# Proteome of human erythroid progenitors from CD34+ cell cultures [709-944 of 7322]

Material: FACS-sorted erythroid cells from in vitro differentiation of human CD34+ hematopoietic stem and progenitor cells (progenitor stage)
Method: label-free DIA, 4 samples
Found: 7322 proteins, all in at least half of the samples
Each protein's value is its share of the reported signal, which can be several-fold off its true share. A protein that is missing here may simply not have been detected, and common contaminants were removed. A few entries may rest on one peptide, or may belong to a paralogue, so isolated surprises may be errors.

rank	gene	accession	description	abundance (ppm)
709	SNX3	O60493	Sorting nexin-3	250
710	BOLA2	Q9H3K6	BolA-like protein 2	250
711	PIN1	Q13526	Peptidyl-prolyl cis-trans isomerase NIMA-interacting 1	250
712	TMA7	Q9Y2S6	Translation machinery-associated protein 7	250
713	RAB1A	P62820	Ras-related protein Rab-1A	250
714	DLST	P36957	Dihydrolipoyllysine-residue succinyltransferase component of 2-oxoglutarate dehydrogenase complex, mitochondrial	250
715	JPT2	Q9H910	Jupiter microtubule associated homolog 2	250
716	AP2B1	P63010	AP-2 complex subunit beta	250
717	AIFM1	O95831	Apoptosis-inducing factor 1, mitochondrial	250
718	PAPOLA	P51003	Poly(A) polymerase alpha	250
719	CEP83	Q9Y592	Centrosomal protein of 83 kDa	240
720	RHOA	P61586	Transforming protein RhoA	240
721	ARCN1	P48444	Coatomer subunit delta	240
722	CAPNS1	P04632	Calpain small subunit 1	240
723	MAPK1	P28482	Mitogen-activated protein kinase 1	240
724	CAPG	P40121	Macrophage-capping protein	240
725	ACTR1A	P61163	Alpha-centractin	240
726	RTRAF	Q9Y224	RNA transcription, translation and transport factor protein	240
727	VDAC3	Q9Y277	Non-selective voltage-gated ion channel VDAC3	240
728	SRRT	Q9BXP5	Serrate RNA effector molecule homolog	240
729	PDCD6IP	Q8WUM4	Programmed cell death 6-interacting protein	240
730	IFITM3	Q01628	Interferon-induced transmembrane protein 3	240
731	CHD4	Q14839	Chromodomain-helicase-DNA-binding protein 4	240
732	ATAD3A	Q9NVI7	ATPase family AAA domain-containing protein 3A	240
733	UGGT1	Q9NYU2	UDP-glucose:glycoprotein glucosyltransferase 1	240
734	SMC1A	Q14683	Structural maintenance of chromosomes protein 1A	240
735	REV3L	O60673	DNA polymerase zeta catalytic subunit	240
736	LSM6	P62312	U6 snRNA-associated Sm-like protein LSm6	240
737	SLC1A5	Q15758	Neutral amino acid transporter B(0)	240
738	THRAP3	Q9Y2W1	Thyroid hormone receptor-associated protein 3	240
739	MAT2B	Q9NZL9	Methionine adenosyltransferase 2 subunit beta	240
740	PSMD14	O00487	26S proteasome non-ATPase regulatory subunit 14	240
741	CBX5	P45973	Chromobox protein homolog 5	240
742	TMED9	Q9BVK6	Transmembrane emp24 domain-containing protein 9	240
743	SNRPB2	P08579	U2 small nuclear ribonucleoprotein B''	240
744	HPGD	P15428	15-hydroxyprostaglandin dehydrogenase [NAD(+)]	240
745	RAB10	P61026	Ras-related protein Rab-10	240
746	NUDT21	O43809	Cleavage and polyadenylation specificity factor subunit 5	240
747	A0A1W2PNV4	A0A1W2PNV4	Actin-related protein 2/3 complex subunit 1A	240
748	MTA2	O94776	Metastasis-associated protein MTA2	240
749	PCCB	P05166	Propionyl-CoA carboxylase beta chain, mitochondrial	230
750	RBM14	Q96PK6	RNA-binding protein 14	230
751	OTP	Q5XKR4	Homeobox protein orthopedia	230
752	ZEB2	O60315	Zinc finger E-box-binding homeobox 2	230
753	PSMD7	P51665	26S proteasome non-ATPase regulatory subunit 7	230
754	PDHB	P11177	Pyruvate dehydrogenase E1 component subunit beta, mitochondrial	230
755	LSM7	Q9UK45	U6 snRNA-associated Sm-like protein LSm7	230
756	UBE2V2	Q15819	Ubiquitin-conjugating enzyme E2 variant 2	230
757	CHCHD3	Q9NX63	MICOS complex subunit MIC19	230
758	HSD17B10	Q99714	3-hydroxyacyl-CoA dehydrogenase type-2	230
759	SRSF9	Q13242	Serine/arginine-rich splicing factor 9	230
760	ATP5MK	Q96IX5	ATP synthase F(0) complex subunit k, mitochondrial	230
761	RPS15	P62841	Small ribosomal subunit protein uS19	230
762	TFAM	Q00059	Transcription factor A, mitochondrial	230
763	HSPB1	P04792	Heat shock protein beta-1	230
764	PSMC3	P17980	26S proteasome regulatory subunit 6A	230
765	RPS24	P62847	Small ribosomal subunit protein eS24	230
766	SCP2	P22307	Sterol carrier protein 2	230
767	DTYMK	P23919	Thymidylate kinase	230
768	PHF5A	Q7RTV0	PHD finger-like domain-containing protein 5A	230
769	NUP210	Q8TEM1	Nuclear pore membrane glycoprotein 210	230
770	SNRPB	P14678	Small nuclear ribonucleoprotein-associated proteins B and B'	230
771	LSM2	Q9Y333	U6 snRNA-associated Sm-like protein LSm2	230
772	NEB	P20929	Nebulin	230
773	NOP58	Q9Y2X3	Nucleolar protein 58	230
774	BCLAF1	Q9NYF8	Bcl-2-associated transcription factor 1	220
775	TYMS	P04818	Thymidylate synthase	220
776	A0A096LPI6	A0A096LPI6	Uncharacterized protein	220
777	LSM8	O95777	U6 snRNA-associated Sm-like protein LSm8	220
778	NNT	Q13423	NAD(P) transhydrogenase, mitochondrial	220
779	CYB5R3	P00387	NADH-cytochrome b5 reductase 3	220
780	LMNB2	Q03252	Lamin-B2	220
781	MT-ATP6	P00846	ATP synthase F(0) complex subunit a	220
782	QARS1	P47897	Glutamine--tRNA ligase	220
783	UQCRC2	P22695	Cytochrome b-c1 complex subunit 2, mitochondrial	220
784	PSPC1	Q8WXF1	Paraspeckle component 1	220
785	CD63	P08962	CD63 antigen	220
786	SLIRP	Q9GZT3	SRA stem-loop-interacting RNA-binding protein, mitochondrial	220
787	ATP5F1E	P56381	ATP synthase F(1) complex subunit epsilon, mitochondrial	220
788	HMGCS1	Q01581	Hydroxymethylglutaryl-CoA synthase, cytoplasmic	220
789	SRPRB	Q9Y5M8	Signal recognition particle receptor subunit beta	220
790	PDCD10	Q9BUL8	Programmed cell death protein 10	220
791	EIF3J	O75822	Eukaryotic translation initiation factor 3 subunit J	220
792	GRPEL1	Q9HAV7	GrpE protein homolog 1, mitochondrial	220
793	PRPS1	P60891	Ribose-phosphate pyrophosphokinase 1	220
794	PSMD6	Q15008	26S proteasome non-ATPase regulatory subunit 6	220
795	IQGAP1	P46940	Ras GTPase-activating-like protein IQGAP1	220
796	PRMT1	Q99873	Protein arginine N-methyltransferase 1	220
797	CTBP1	Q13363	C-terminal-binding protein 1	220
798	UBE2M	P61081	NEDD8-conjugating enzyme Ubc12	220
799	TPM1	H7BYY1	Isoform of P09493, Tropomyosin 1 (Alpha), isoform CRA_m	220
800	UBE2K	P61086	Ubiquitin-conjugating enzyme E2 K	220
801	SDHB	P21912	Succinate dehydrogenase [ubiquinone] iron-sulfur subunit, mitochondrial	220
802	COX8A	P10176	Cytochrome c oxidase subunit 8A, mitochondrial	220
803	SMARCC1	Q92922	SWI/SNF complex subunit SMARCC1	220
804	UPF1	Q92900	Regulator of nonsense transcripts 1	220
805	STAT5A	P42229	Signal transducer and activator of transcription 5A	220
806	SNRNP200	O75643	U5 small nuclear ribonucleoprotein 200 kDa helicase	220
807	ABCE1	P61221	ATP-binding cassette sub-family E member 1	220
808	ISYNA1	Q9NPH2	Inositol-3-phosphate synthase 1	220
809	SNRPA1	P09661	U2 small nuclear ribonucleoprotein A'	220
810	EMD	P50402	Emerin	220
811	GET3	O43681	ATPase GET3	210
812	PYGB	P11216	Glycogen phosphorylase, brain form	210
813	CYC1	P08574	Cytochrome c1, heme protein, mitochondrial	210
814	PSMC1	P62191	26S proteasome regulatory subunit 4	210
815	M6PR	P20645	Cation-dependent mannose-6-phosphate receptor	210
816	CASP3	P42574	Caspase-3	210
817	ATP5PF	P18859	ATP synthase peripheral stalk subunit F6, mitochondrial	210
818	DKC1	O60832	H/ACA ribonucleoprotein complex subunit DKC1	210
819	GLUD1	P00367	Glutamate dehydrogenase 1, mitochondrial	210
820	CPT1A	P50416	Carnitine O-palmitoyltransferase 1, liver isoform	210
821	TXNL1	O43396	Thioredoxin-like protein 1	210
822	RPA1	P27694	Replication protein A 70 kDa DNA-binding subunit	210
823	UBE2L3	P68036	Ubiquitin-conjugating enzyme E2 L3	210
824	STOM	P27105	Stomatin	210
825	ATP1B3	P54709	Sodium/potassium-transporting ATPase subunit beta-3	210
826	CNBP	P62633	CCHC-type zinc finger nucleic acid binding protein	210
827	SNX1	Q13596	Sorting nexin-1	210
828	MAN2C1	Q9NTJ4	Alpha-mannosidase 2C1	210
829	CIRBP	Q14011	Cold-inducible RNA-binding protein	210
830	DNAJA1	P31689	DnaJ homolog subfamily A member 1	210
831	NCAPH	Q15003	Condensin complex subunit 2	200
832	BCAP31	P51572	B-cell receptor-associated protein 31	200
833	SNRPC	P09234	U1 small nuclear ribonucleoprotein C	200
834	EIF4G1	Q04637	Eukaryotic translation initiation factor 4 gamma 1	200
835	MARS1	P56192	Methionine--tRNA ligase, cytoplasmic	200
836	SF3A1	Q15459	Splicing factor 3A subunit 1	200
837	H1-10	Q92522	Histone H1.10	200
838	HSDL2	Q6YN16	Hydroxysteroid dehydrogenase-like protein 2	200
839	PEPD	P12955	Xaa-Pro dipeptidase	200
840	LMAN1	P49257	Protein ERGIC-53	200
841	DENND1B	Q6P3S1	DENN domain-containing protein 1B	200
842	ARF4	P18085	ADP-ribosylation factor 4	200
843	TTLL12	Q14166	Tubulin--tyrosine ligase-like protein 12	200
844	SAFB	Q15424	Scaffold attachment factor B1	200
845	SEC22B	O75396	Vesicle-trafficking protein SEC22b	200
846	RNPEP	Q9H4A4	Aminopeptidase B	200
847	TARDBP	Q13148	TAR DNA-binding protein 43	200
848	EMG1	Q92979	Ribosomal RNA small subunit methyltransferase NEP1	200
849	PNP	P00491	Purine nucleoside phosphorylase	200
850	RTCB	Q9Y3I0	RNA-splicing ligase RtcB homolog	200
851	WBP2	Q969T9	WW domain-binding protein 2	200
852	GLRX	P35754	Glutaredoxin-1	200
853	DPCD	Q9BVM2	Protein DPCD	200
854	PRX	Q9BXM0	Periaxin	200
855	TXNDC17	Q9BRA2	Thioredoxin domain-containing protein 17	200
856	ACOT13	Q9NPJ3	Acyl-coenzyme A thioesterase 13	200
857	WDR77	Q9BQA1	Methylosome protein WDR77	200
858	GCN1	Q92616	Stalled ribosome sensor GCN1	200
859	DPP3	Q9NY33	Dipeptidyl peptidase 3	200
860	ABHD14B	Q96IU4	Putative protein-lysine deacylase ABHD14B	190
861	EFHD2	Q96C19	EF-hand domain-containing protein D2	190
862	OXCT1	P55809	Succinyl-CoA:3-ketoacid coenzyme A transferase 1, mitochondrial	190
863	ITGB1	P05556	Integrin beta-1	190
864	PSMD1	Q99460	26S proteasome non-ATPase regulatory subunit 1	190
865	EIF3M	Q7L2H7	Eukaryotic translation initiation factor 3 subunit M	190
866	GRB2	P62993	Growth factor receptor-bound protein 2	190
867	VPS26A	O75436	Vacuolar protein sorting-associated protein 26A	190
868	NUF2	Q9BZD4	Kinetochore protein Nuf2	190
869	ACAT2	Q9BWD1	Acetyl-CoA acetyltransferase, cytosolic	190
870	GSR	P00390	Glutathione reductase, mitochondrial	190
871	STOML2	Q9UJZ1	Stomatin-like protein 2, mitochondrial	190
872	DLAT	P10515	Dihydrolipoyllysine-residue acetyltransferase component of pyruvate dehydrogenase complex, mitochondrial	190
873	COPB2	P35606	Coatomer subunit beta'	190
874	PGRMC2	O15173	Membrane-associated progesterone receptor component 2	190
875	SAP18	O00422	Histone deacetylase complex subunit SAP18	190
876	ADSS2	P30520	Adenylosuccinate synthetase isozyme 2	190
877	GTF2I	P78347	General transcription factor II-I	190
878	AIMP1	Q12904	Aminoacyl tRNA synthase complex-interacting multifunctional protein 1	190
879	DDX46	Q7L014	Probable ATP-dependent RNA helicase DDX46	190
880	PPP1CC	P36873	Serine/threonine-protein phosphatase PP1-gamma catalytic subunit	190
881	APMAP	Q9HDC9	Adipocyte plasma membrane-associated protein	190
882	CD44	P16070	CD44 antigen	190
883	KPNA2	P52292	Importin subunit alpha-1	190
884	HNRNPH3	P31942	Heterogeneous nuclear ribonucleoprotein H3	190
885	TNPO1	Q92973	Transportin-1	190
886	NPEPPS	P55786	Puromycin-sensitive aminopeptidase	190
887	TRA2B	P62995	Transformer-2 protein homolog beta	190
888	MPP1	Q00013	55 kDa erythrocyte membrane protein	190
889	DDX18	Q9NVP1	ATP-dependent RNA helicase DDX18	190
890	PNN	Q9H307	Pinin	190
891	CA2	P00918	Carbonic anhydrase 2	190
892	SUMO2	P61956	Small ubiquitin-related modifier 2	190
893	H3-3A	P84243	Histone H3.3	190
894	PDCD5	O14737	Programmed cell death protein 5	190
895	RPL37A	P61513	Large ribosomal subunit protein eL43	190
896	DPY30	Q9C005	Protein dpy-30 homolog	190
897	ALDH1A1	P00352	Aldehyde dehydrogenase 1A1	190
898	NOP2	P46087	28S rRNA (cytosine(4447)-C(5))-methyltransferase	180
899	SPCS1	Q9Y6A9	Signal peptidase complex subunit 1	180
900	COPB1	P53618	Coatomer subunit beta	180
901	MTHFD1L	Q6UB35	Monofunctional C1-tetrahydrofolate synthase, mitochondrial	180
902	SPCS3	P61009	Signal peptidase complex subunit 3	180
903	CCAR2	Q8N163	Cell cycle and apoptosis regulator protein 2	180
904	RFC2	P35250	Replication factor C subunit 2	180
905	SYNGR2	O43760	Synaptogyrin-2	180
906	METAP2	P50579	Methionine aminopeptidase 2	180
907	CDK6	Q00534	Cyclin-dependent kinase 6	180
908	NOP56	O00567	Nucleolar protein 56	180
909	ALOX5AP	P20292	Arachidonate 5-lipoxygenase-activating protein	180
910	SRP68	Q9UHB9	Signal recognition particle subunit SRP68	180
911	COPG1	Q9Y678	Coatomer subunit gamma-1	180
912	RPA3	P35244	Replication protein A 14 kDa subunit	180
913	PTPA	Q15257	Serine/threonine-protein phosphatase 2A activator	180
914	NAA15	Q9BXJ9	N-alpha-acetyltransferase 15, NatA auxiliary subunit	180
915	IARS1	P41252	Isoleucine--tRNA ligase, cytoplasmic	180
916	EEF1A2	Q05639	Elongation factor 1-alpha 2	180
917	ATP6V1A	P38606	V-type proton ATPase catalytic subunit A	180
918	HYPK	Q9NX55	Huntingtin-interacting protein K	180
919	NMT1	P30419	Glycylpeptide N-tetradecanoyltransferase 1	180
920	ZNF207	O43670	BUB3-interacting and GLEBS motif-containing protein ZNF207	180
921	ALDH2	P05091	Aldehyde dehydrogenase, mitochondrial	180
922	SNRPGP15/SNRPG	A8MWD9	Putative small nuclear ribonucleoprotein G-like protein 15	180
923	MTHFD2	P13995	Bifunctional methylenetetrahydrofolate dehydrogenase/cyclohydrolase, mitochondrial	180
924	USP15	Q9Y4E8	Ubiquitin carboxyl-terminal hydrolase 15	180
925	SAE1	Q9UBE0	SUMO-activating enzyme subunit 1	180
926	RPL37	P61927	Large ribosomal subunit protein eL37	180
927	PSIP1	O75475	PC4 and SFRS1-interacting protein	180
928	PPIF	P30405	Peptidyl-prolyl cis-trans isomerase F, mitochondrial	180
929	ITPA	Q9BY32	Inosine triphosphate pyrophosphatase	180
930	ARPC5	O15511	Actin-related protein 2/3 complex subunit 5	180
931	GAR1	Q9NY12	H/ACA ribonucleoprotein complex subunit 1	180
932	PSMG1	O95456	Proteasome assembly chaperone 1	180
933	ENSA	O43768	Alpha-endosulfine	180
934	EWSR1	Q01844	RNA-binding protein EWS	170
935	GGH	Q92820	Gamma-glutamyl hydrolase	170
936	PAFAH1B3	Q15102	Platelet-activating factor acetylhydrolase IB subunit alpha1	170
937	LTA4H	P09960	Leukotriene A-4 hydrolase	170
938	PGAM5	Q96HS1	Serine/threonine-protein phosphatase PGAM5, mitochondrial	170
939	TMED10	P49755	Transmembrane emp24 domain-containing protein 10	170
940	GCLM	P48507	Glutamate--cysteine ligase regulatory subunit	170
941	DNAJB1	P25685	DnaJ homolog subfamily B member 1	170
942	EIF4G2	P78344	Eukaryotic translation initiation factor 4 gamma 2	170
943	VPS29	Q9UBQ0	Vacuolar protein sorting-associated protein 29	170
944	GOT1	P17174	Aspartate aminotransferase, cytoplasmic	170